**6beta-Hydroxytestosterone**

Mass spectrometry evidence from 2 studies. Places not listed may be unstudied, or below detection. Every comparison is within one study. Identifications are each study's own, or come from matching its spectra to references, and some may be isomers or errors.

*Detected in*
feces (Homo sapiens)  1 study
liver (Macaca fascicularis)  1 study
blood serum (Macaca fascicularis)  1 study
hepatic portal vein serum (Macaca fascicularis)  1 study